RGN (regucalcin), Equus caballus

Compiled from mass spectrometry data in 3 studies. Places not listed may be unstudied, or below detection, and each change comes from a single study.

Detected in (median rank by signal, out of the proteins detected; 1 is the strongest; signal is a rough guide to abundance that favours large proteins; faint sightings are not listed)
left atrium — rank 1300 of 3800 (2 studies, 750 to 1800)
right atrium — rank 1300 of 3900 (2 studies, 760 to 1900)
left ventricle — rank 1400 of 3600 (2 studies, 820 to 1900)
right ventricle — rank 1900 of 4600 (1 study)
common digital extensor tendon — rank 2100 of 3800 (1 study)
superficial digital flexor tendon — rank 2400 of 4600 (1 study)
deep digital flexor tendon — rank 2400 of 3900 (1 study)